## Bordetella pertussis BP1175 Exported protein

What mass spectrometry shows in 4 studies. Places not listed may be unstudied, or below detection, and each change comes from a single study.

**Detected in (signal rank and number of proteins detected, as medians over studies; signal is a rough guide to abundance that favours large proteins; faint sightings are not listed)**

cultured cells | #460 of 1500 (4 studies, 250 to 920)

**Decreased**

hfq deletion vs wild type, both in iron-replete medium — Bordetella pertussis Tohama I cultured in Steiner-Scholte medium — quantified only in WT iron-replete (n=4)
iron-depleted vs iron-replete medium, wild type — Bordetella pertussis Tohama I cultured in Steiner-Scholte medium — quantified only in WT iron-replete (n=4)
JN1 rplN 5'-UTR mutant vs wild type — TCA-precipitated culture supernatant of Bordetella pertussis Tohama I grown in Stainer-Scholte medium — 4.1-fold (n=3)
50 mM MgSO4 modulating conditions vs non-modulating conditions, in wild type — Bordetella pertussis Tohama I cells grown in Stainer-Scholte medium — 2.8-fold (n=5)